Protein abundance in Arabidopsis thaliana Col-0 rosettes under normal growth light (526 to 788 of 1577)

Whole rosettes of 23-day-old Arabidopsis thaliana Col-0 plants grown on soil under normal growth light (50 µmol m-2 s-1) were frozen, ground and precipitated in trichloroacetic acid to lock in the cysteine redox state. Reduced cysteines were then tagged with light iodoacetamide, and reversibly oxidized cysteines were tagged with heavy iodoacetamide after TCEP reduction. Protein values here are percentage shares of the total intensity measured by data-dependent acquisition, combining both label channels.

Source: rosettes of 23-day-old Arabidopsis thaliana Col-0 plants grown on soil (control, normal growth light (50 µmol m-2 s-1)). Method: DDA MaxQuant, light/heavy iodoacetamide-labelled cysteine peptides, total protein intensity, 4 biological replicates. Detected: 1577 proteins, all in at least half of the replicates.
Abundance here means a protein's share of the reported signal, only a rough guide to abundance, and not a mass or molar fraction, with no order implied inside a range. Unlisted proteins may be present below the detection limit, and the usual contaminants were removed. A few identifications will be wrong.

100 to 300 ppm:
ACLA-3 (ATP-citrate synthase alpha chain protein 3) [O80526]; AHA11/AHA4 (ATPase 11, plasma membrane-type) [Q9LV11]; AHA2 (ATPase 2, plasma membrane-type) [P19456]; ALDH10A8 (Aminoaldehyde dehydrogenase ALDH10A8, chloroplastic) [Q9S795]; At1g04420 (NAD(P)-linked oxidoreductase superfamily protein) [Q8VZ23]; At1g26550 (Peptidyl-prolyl cis-trans isomerase) [Q9FE18]; At1g30630 (Coatomer subunit epsilon-1) [Q9SA78]; At2g20420 (Succinate--CoA ligase [ADP-forming] subunit beta, mitochondrial) [O82662]; At2g21250 (NAD(P)-linked oxidoreductase superfamily protein) [Q9SJV2]; At2g40290 (Eukaryotic translation initiation factor 2 subunit alpha homolog) [Q9SIZ2]; At3g13930 (Dihydrolipoyllysine-residue acetyltransferase component 2 of pyruvate dehydrogenase complex, mitochondrial) [Q8RWN9]; At3g59780 (Rhodanese/Cell cycle control phosphatase superfamily protein) [F4J9G2]; At3g62530 (ARM repeat superfamily protein) [Q94K48].
At4g24830 (Argininosuccinate synthase, chloroplastic) [Q9SZX3]; At5g06060 (Tropinone reductase homolog At5g06060) [Q9LHT0]; At5g26710 (Glutamate--tRNA ligase, cytoplasmic) [O82462]; At5g52840 (Probable NADH dehydrogenase [ubiquinone] 1 alpha subcomplex subunit 5, mitochondrial) [Q9FLX7]; At5g58330 (Malate dehydrogenase [NADP], chloroplastic) [Q8H1E2]; ATS1 (Glycerol-3-phosphate acyltransferase, chloroplastic) [Q43307]; BASS2 (Sodium/pyruvate cotransporter BASS2, chloroplastic) [Q1EBV7]; BCAT4 (Methionine aminotransferase BCAT4) [Q9LE06]; CARB (Carbamoyl phosphate synthase arginine-specific large chain, chloroplastic) [Q42601]; CBF5 (H/ACA ribonucleoprotein complex subunit 4) [Q9LD90]; CCT1 (T-complex protein 1 subunit alpha) [P28769]; CNX1 (Calnexin homolog 1) [P29402]; CYTB5-E (Cytochrome b5 isoform E) [Q42342].
DHAD (Dihydroxy-acid dehydratase, chloroplastic) [Q9LIR4]; EMB3147 (EMBRYO DEFECTIVE 3147) [Q8RU07]; FBA6 (Fructose-bisphosphate aldolase 6, cytosolic) [Q9SJQ9]; FDH1 (Formate dehydrogenase, chloroplastic/mitochondrial) [Q9S7E4]; GAMMACAL2 (Gamma carbonic anhydrase-like 2, mitochondrial) [Q9SMN1]; GRXS16 (Bifunctional monothiol glutaredoxin-S16, chloroplastic) [Q8H7F6]; HOL1 (Thiocyanate methyltransferase 1) [Q0WP12]; LACS9 (Long chain acyl-CoA synthetase 9, chloroplastic) [Q9CAP8]; LLP (Lectin-like protein) [Q9LZF5]; MORF9 (Multiple organellar RNA editing factor 9, chloroplastic) [Q9LPZ1]; MPPalpha1 (Probable mitochondrial-processing peptidase subunit alpha-1, mitochondrial) [Q9ZU25]; MSR2 (Protein MANNAN SYNTHESIS-RELATED 2) [Q0WPA5]; NRS/ER (Bifunctional dTDP-4-dehydrorhamnose 3,5-epimerase/dTDP-4-dehydrorhamnose reductase) [Q9LQ04].
NUCL1 (Nucleolin 1) [Q9FVQ1]; OEP161 (Outer envelope pore protein 16-1, chloroplastic) [Q9ZV24]; OOP (Organellar oligopeptidase A, chloroplastic/mitochondrial) [Q94AM1]; PAP13 (Probable plastid-lipid-associated protein 13, chloroplastic) [Q8S9M1]; PBC1 (Proteasome subunit beta type-3-A) [Q9XI05]; PBF1 (Proteasome subunit beta type-1) [P42742]; PDE334 (AT4g32260/F10M6_100) [Q42139]; PER12 (Peroxidase 12) [Q96520]; PFP-BETA1 (Pyrophosphate--fructose 6-phosphate 1-phosphotransferase subunit beta 1) [Q8W4M5]; PGR5 (Protein PROTON GRADIENT REGULATION 5, chloroplastic) [Q9SL05]; PLC2 (Phosphoinositide phospholipase C 2) [Q39033]; PLDALPHA1 (Phospholipase D alpha 1) [Q38882]; PNSB1 (Photosynthetic NDH subunit of subcomplex B 1, chloroplastic) [Q9S9N6].
PRF2 (Profilin-2) [Q42418]; RBB1 (A-kinase anchor-like protein) [F4KHD5]; RBP45B (Polyadenylate-binding protein RBP45B) [Q9SAB3]; RD29A (Low-temperature-induced 78 kDa protein) [Q06738]; REC1 (Protein REDUCED CHLOROPLAST COVERAGE 1) [F4HS99]; RGP1 (UDP-arabinopyranose mutase 1) [Q9SRT9]; RPS23B (Small ribosomal subunit protein uS12y) [P49201]; SBP2 (Selenium-binding protein 2) [Q93WN0]; SQD1 (UDP-sulfoquinovose synthase, chloroplastic) [O48917]; SUR1 (S-alkyl-thiohydroximate lyase SUR1) [Q9SIV0]; TCTP1 (Translationally-controlled tumor protein 1) [P31265]; THFS (Formate--tetrahydrofolate ligase) [Q9SPK5]; TIC55 (Protein TIC 55, chloroplastic) [Q9SK50].
UBA1 (Ubiquitin-activating enzyme E1 1) [P93028]; UGD2 (UDP-glucose 6-dehydrogenase 2) [Q9LIA8]; UGP2 (UTP--glucose-1-phosphate uridylyltransferase 2) [Q9M9P3]; VDAC2 (Mitochondrial outer membrane protein porin 2) [Q9FJX3]; VHA-C (V-type proton ATPase subunit C) [Q9SDS7]; YMF19 (ATP synthase protein YMF19) [P93303].

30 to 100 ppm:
AATP2 (ADP,ATP carrier protein 2, chloroplastic) [P92935]; ABC1K8 (Protein ACTIVITY OF BC1 COMPLEX KINASE 8, chloroplastic) [Q93Y08]; ACCT2 (Acetyl-CoA acetyltransferase 2) [Q8S4Y1]; ACLA-1 (ATP-citrate synthase alpha chain protein 1) [Q9SGY2]; ACLB-2 (ATP-citrate synthase beta chain protein 2) [Q9FGX1]; AED3 (Aspartyl protease AED3) [O04496]; AER (NADPH-dependent oxidoreductase 2-alkenal reductase) [Q39172]; AHASS1 (Acetolactate synthase small subunit 1, chloroplastic) [Q93YZ7]; AILP1 (Aluminum induced protein with YGL and LRDR motifs) [Q94BR2]; ALATS (Alanine--tRNA ligase) [P36428]; ALDH5F1 (Succinate-semialdehyde dehydrogenase, mitochondrial) [Q9SAK4]; ALDH7B4 (Aldehyde dehydrogenase family 7 member B4) [Q9SYG7]; AMI1 (Amidase 1) [Q9FR37]; AMY3 (Alpha-amylase 3, chloroplastic) [Q94A41]; APE1 (Acclimation of photosynthesis to environment) [A0A219HZL6]; APG (GDSL esterase/lipase APG) [Q9LU14]; APM1 (Aminopeptidase M1) [Q8VZH2]; APP2 (Aminopeptidase P2) [Q8RY11]; ASNAP2 (Alpha-soluble NSF attachment protein 2) [Q9SPE6]; At1g23190 (Probable phosphoglucomutase, cytoplasmic 1) [O49299]; At1g26850 (Probable methyltransferase PMT2) [B9DFI7]; At1g54500 (At1g54500/F20D21_31) [Q9SLI4]; At1g60710 (Probable aldo-keto reductase 4) [Q93ZN2]; At2g05830 (Methylthioribose-1-phosphate isomerase) [Q9ZUG4]; At2g35040 (AICARFT/IMPCHase bienzyme family protein) [Q8RWT5].
At2g42690 (Phospholipase A1-IIdelta) [Q9SJI7]; At2g47710 (Adenine nucleotide alpha hydrolases-like superfamily protein) [O82240]; At3g05900 (Neurofilament protein-like protein) [F4J9K9]; At3g08740 (Elongation factor P (EF-P) family protein) [Q8VZW6]; At3g11930 (AT3G11930 protein) [B9DG73]; At3g23600 (AT3g23600/MDB19_9) [Q9LUG8]; At3g44620 (acid phosphatase) [F4J355]; At3g58140 (Phenylalanine--tRNA ligase, chloroplastic/mitochondrial) [Q94K73]; At4g10320 (Isoleucine--tRNA ligase, cytoplasmic) [F4JLM5]; At4g15545 (Uncharacterized protein At4g15545) [Q93W28]; At4g27700 (Rhodanese-like domain-containing protein 14, chloroplastic) [Q94A65]; At4g29120 (Probable 3-hydroxyisobutyrate dehydrogenase-like 1, mitochondrial) [Q9SZE1]; At4g34450 (Coatomer subunit gamma) [Q0WW26]; At4g38225 (Glycerol kinase) [F4JTL0]; At5g08180 (H/ACA ribonucleoprotein complex subunit 2-like protein) [Q9LEY9]; At5g19370 (Rhodanese-like/PpiC domain-containing protein 12, chloroplastic) [Q93WI0]; At5g19440 (At5g19440) [Q29Q34]; At5g36230 (ARM repeat superfamily protein) [A0A1P8BB34]; At5g45170 (At5g45170) [Q6NMA9]; ATP1 (Probable pterin-4-alpha-carbinolamine dehydratase, chloroplastic) [Q9LU63]; ATPC (ATP synthase subunit gamma, mitochondrial) [Q96250]; ATX1 (Copper transport protein ATX1) [Q94BT9]; BCA5 (Beta carbonic anhydrase 5, chloroplastic) [Q94CE3]; BCCP1 (Biotin carboxyl carrier protein of acetyl-CoA carboxylase 1, chloroplastic) [Q42533]; BIG5 (Brefeldin A-inhibited guanine nucleotide-exchange protein 5) [F4IXW2].
CAM5/CAM6/CAM7/… (Calmodulin-5) [Q682T9]; CARA (Carbamoyl phosphate synthase small chain, chloroplastic) [Q9LVW7]; CAS1 (Cycloartenol synthase) [P38605]; CBSX3 (CBS domain-containing protein CBSX3, mitochondrial) [Q9LEV3]; CCD1 (Carotenoid 9,10(9',10')-cleavage dioxygenase 1) [O65572]; CHLI2 (Magnesium-chelatase subunit ChlI-2, chloroplastic) [Q5XF33]; CLD1 (Alpha/beta-Hydrolases superfamily protein) [F4KBJ3]; CORI3 (Cystine lyase CORI3) [Q9SUR6]; COX5B-2 (Cytochrome c oxidase subunit 5b-2, mitochondrial) [Q9SSB8]; CPFTSY (Cell division protein FtsY homolog, chloroplastic) [O80842]; CPK3 (Calcium-dependent protein kinase 3) [Q42479]; CXE12 (Probable carboxylesterase 12) [Q9SMN0]; CYP97A3 (Protein LUTEIN DEFICIENT 5, chloroplastic) [Q93VK5]; DAAT (D-amino-acid transaminase, chloroplastic) [Q8L493]; DDI1 (Protein DNA-DAMAGE INDUCIBLE 1) [Q1EBV4]; DHS2 (Phospho-2-dehydro-3-deoxyheptonate aldolase 2, chloroplastic) [Q00218]; DJ1A (Protein DJ-1 homolog A) [Q9FPF0]; DJ1B (Protein DJ-1 homolog B) [Q9MAH3]; DRP2B (Dynamin-2B) [Q9LQ55]; EIF(ISO)4E (Eukaryotic translation initiation factor isoform 4E) [O04663]; EIF2 (protein-synthesizing GTPase) [O64490]; EIF2B (Eukaryotic translation initiation factor 2 subunit beta) [Q41969]; EIF3G1 (Eukaryotic translation initiation factor 3 subunit G) [F4J6A1]; EIF4A3 (Eukaryotic initiation factor 4A-III homolog) [Q94A52]; F14P3.15 (Eukaryotic translation initiation factor 3 subunit M) [Q8W4A0].
F15G16.210 (Eukaryotic aspartyl protease family protein) [Q9M356]; F24G16.250 (Nucleic acid-binding, OB-fold-like protein) [Q9M1X8]; FD1 (Ferredoxin-1, chloroplastic) [O04090]; FFC (Signal recognition particle subunit SRP54, chloroplastic) [P37107]; FKBP62 (Peptidyl-prolyl cis-trans isomerase FKBP62) [Q38931]; FTSH8 (ATP-dependent zinc metalloprotease FTSH 8, chloroplastic) [Q8W585]; FYPP1 (Phytochrome-associated serine/threonine-protein phosphatase 1) [Q9SX52]; GAMMACA2 (Gamma carbonic anhydrase 2, mitochondrial) [Q9C6B3]; GAMMACAL1 (Gamma carbonic anhydrase-like 1, mitochondrial) [Q9FMV1]; GLXI-LIKE (At5g57040) [Q9LTR8]; GLYR2 (Glyoxylate/succinic semialdehyde reductase 2, chloroplastic) [F4I907]; GRF7 (14-3-3-like protein GF14 nu) [Q96300]; GRXC5 (Glutaredoxin-C5, chloroplastic) [Q8GWS0]; GRXS12 (Monothiol glutaredoxin-S12, chloroplastic) [Q8LBS4]; GSL-OH (Probable 2-oxoacid dependent dioxygenase) [Q9SKK4]; GSTF8 (Glutathione S-transferase F8, chloroplastic) [Q96266]; GSTU13 (Glutathione S-transferase U13) [Q9FUS6]; GWD3 (Phosphoglucan, water dikinase, chloroplastic) [Q6ZY51]; HCF101 (Fe-S cluster assembly factor HCF101, chloroplastic) [Q6STH5]; HDT1 (Histone deacetylase HDT1) [Q9FVE6]; HEME1 (Uroporphyrinogen decarboxylase 1, chloroplastic) [Q93ZB6]; HEXO1 (Beta-hexosaminidase 1) [A7WM73]; HINT1 (Adenylylsulfatase HINT1) [Q8GUN2]; HISN1B (ATP phosphoribosyltransferase 2, chloroplastic) [Q8GSJ1]; HXK1 (Hexokinase-1) [Q42525].
IDH1 (Isocitrate dehydrogenase [NAD] regulatory subunit 1, mitochondrial) [Q8LFC0]; ISPF (2-C-methyl-D-erythritol 2,4-cyclodiphosphate synthase, chloroplastic) [Q9CAK8]; JAL34 (Jacalin-related lectin 34) [O04310]; KAS2 (3-oxoacyl-[acyl-carrier-protein] synthase II, chloroplastic) [Q9C9P4]; KETCH1 (ARM repeat superfamily protein) [Q93VS8]; LGALDH (L-galactose dehydrogenase) [O81884]; LQY1 (Protein disulfide-isomerase LQY1, chloroplastic) [Q8GSJ6]; LTA2 (Dihydrolipoyllysine-residue acetyltransferase component 4 of pyruvate dehydrogenase complex, chloroplastic) [Q9SQI8]; MAH20.10 (Ribosomal RNA small subunit methyltransferase J) [Q93VT6]; MAP1B (Methionine aminopeptidase 1B, chloroplastic) [Q9FV52]; MDAR1 (Monodehydroascorbate reductase 1, peroxisomal) [Q9LFA3]; MPPbeta (Probable mitochondrial-processing peptidase subunit beta, mitochondrial) [Q42290]; MS2 (5-methyltetrahydropteroyltriglutamate--homocysteine methyltransferase 2) [Q9SRV5]; ndhN (NAD(P)H-quinone oxidoreductase subunit N, chloroplastic) [Q9LVM2]; ndhS (NAD(P)H-quinone oxidoreductase subunit S, chloroplastic) [Q9T0A4]; NLP3 (Omega-amidase, chloroplastic) [Q8RUF8]; NMT1 (Glycylpeptide N-tetradecanoyltransferase 1) [Q9LTR9]; NOP5-2 (Probable nucleolar protein 5-2) [Q9MAB3]; NSF (Vesicle-fusing ATPase) [Q9M0Y8]; NSP5 (Thiohydroximate-O-sulfate sulfur/sulfate-lyase (nitrile-forming) NSP5) [Q93XW5]; P67 (Pentatricopeptide repeat-containing protein At4g16390, chloroplastic) [Q8GWE0]; PAB2 (Polyadenylate-binding protein 2) [P42731]; PAE7 (Pectin acetylesterase 7) [Q940J8]; PAP1 (Probable plastid-lipid-associated protein 1, chloroplastic) [O81439]; PAP3 (Probable plastid-lipid-associated protein 3, chloroplastic) [O82291].
PAP8 (Probable plastid-lipid-associated protein 8, chloroplastic) [Q941D3]; PATL2 (Patellin-2) [Q56ZI2]; PBE1 (Proteasome subunit beta type-5-A) [O23717]; PBL18 (Probable serine/threonine-protein kinase PBL18) [Q5XF79]; PCMP-H61 (Pentatricopeptide repeat-containing protein At5g66520) [Q9FJY7]; PDIL1-4 (Protein disulfide isomerase-like 1-4) [Q9FF55]; PGD3 (6-phosphogluconate dehydrogenase, decarboxylating 3, chloroplastic) [Q9FFR3]; PGDH1 (D-3-phosphoglycerate dehydrogenase 1, chloroplastic) [O49485]; PGIC (Glucose-6-phosphate isomerase, cytosolic) [P34795]; PGK3 (Phosphoglycerate kinase 3, cytosolic) [Q9SAJ4]; PGM2 (Probable 2,3-bisphosphoglycerate-independent phosphoglycerate mutase 2) [Q9M9K1]; PGMP (Phosphoglucomutase, chloroplastic) [Q9SCY0]; PIFI (Protein POST-ILLUMINATION CHLOROPHYLL FLUORESCENCE INCREASE, chloroplastic) [Q9LVZ5]; PNSB2 (Photosynthetic NDH subunit of subcomplex B 2, chloroplastic) [Q94AQ8]; POP2 (Gamma-aminobutyrate transaminase POP2, mitochondrial) [Q94CE5]; PPC1 (Phosphoenolpyruvate carboxylase 1) [Q9MAH0]; PPC3-1.2 (Probable protein phosphatase 2C 20) [Q9SIU8]; PRXIIB (Peroxiredoxin-2B) [Q9XEX2]; psbC (Photosystem II CP43 reaction center protein) [P56778]; psbD (Photosystem II D2 protein) [P56761]; PSL5 (Probable glucan 1,3-alpha-glucosidase) [Q9FN05]; RABG3F (Ras-related protein RABG3f) [Q9LS94]; RACK1B (Small ribosomal subunit protein RACK1y) [Q9C4Z6]; RAD23D (Ubiquitin receptor RAD23d) [Q84L30]; RAF1.1 (Rubisco accumulation factor 1.1, chloroplastic) [Q9LKR8].
RD2 (Adenine nucleotide alpha hydrolases-like superfamily protein) [Q94II5]; RHM2 (Trifunctional UDP-glucose 4,6-dehydratase/UDP-4-keto-6-deoxy-D-glucose 3,5-epimerase/UDP-4-keto-L-rhamnose-reductase RHM2) [Q9LPG6]; RIDA (Reactive Intermediate Deaminase A, chloroplastic) [Q94JQ4]; RIQ1 (Wiskott-aldrich syndrome family protein, putative (DUF1118)) [Q9SD79]; RP1 (Pyruvate, phosphate dikinase regulatory protein 1, chloroplastic) [O49562]; RPI3 (Probable ribose-5-phosphate isomerase 3, chloroplastic) [Q9S726]; RPL13AA (Large ribosomal subunit protein uL13z) [Q9SFU1]; RPL18AB (Large ribosomal subunit protein eL20y) [P51418]; RPL27C (Large ribosomal subunit protein eL27x) [P51419]; rpl33 (Large ribosomal subunit protein bL33c) [P56796]; RPN10 (26S proteasome non-ATPase regulatory subunit 4 homolog) [P55034]; rps11 (Small ribosomal subunit protein uS11c) [P56802]; RPS19C (Small ribosomal subunit protein eS19x) [Q9FNP8]; rps8 (Small ribosomal subunit protein uS8c) [P56801]; RPS9B/RPS9C (Small ribosomal subunit protein uS4z) [Q9LXG1]; RPT1A (26S proteasome regulatory subunit 7 homolog A) [Q9SSB5]; RPT2A/RPT2B (26S proteasome regulatory subunit 4 homolog A) [Q9SZD4]; RPT3 (26S proteasome regulatory subunit 6B homolog) [Q9SEI4]; SAL1 (3'(2'),5'-bisphosphate nucleotidase 1) [Q42546]; SDH1-1 (Succinate dehydrogenase [ubiquinone] flavoprotein subunit 1, mitochondrial) [O82663]; SEC13A (Protein transport protein SEC13 homolog A) [Q9SRI1]; SKL1 (Probable inactive shikimate kinase like 1, chloroplastic) [Q9LW20]; SPP (Stromal processing peptidase, chloroplastic) [Q9FIH8]; STR11 (Rhodanese-like domain-containing protein 11, chloroplastic) [Q0WWT7]; STR16 (Thiosulfate sulfurtransferase 16, chloroplastic) [Q39129].
SVR3 (Putative elongation factor TypA-like SVR3, chloroplastic) [F4K410]; SWIB2 (Expressed protein) [O82326]; TAT (Tyrosine aminotransferase) [Q9LVY1]; THIC (Phosphomethylpyrimidine synthase, chloroplastic) [O82392]; TIF3A1 (Eukaryotic translation initiation factor 3 subunit A) [Q9LD55]; TIF3B1 (Eukaryotic translation initiation factor 3 subunit B) [Q9C5Z1]; TIF3C1 (Eukaryotic translation initiation factor 3 subunit C) [O49160]; TLL1 (Triacylglycerol lipase-like 1) [A0A1P8AVY3]; TMN1 (Transmembrane 9 superfamily member 1) [Q940G0]; TMN3 (Transmembrane 9 superfamily member 3) [Q9ZPS7]; TPL (Protein TOPLESS) [Q94AI7]; TSN1 (Ribonuclease TUDOR 1) [Q8VZG7]; TSN2 (Ribonuclease TUDOR 2) [Q9FLT0]; TWN2 (Valine--tRNA ligase, mitochondrial 1) [P93736]; UBC36 (Ubiquitin-conjugating enzyme E2 36) [Q9FZ48]; UGT88A1 (UDP-glycosyltransferase 88A1) [Q9LK73]; VLN2 (Villin-2) [O81644].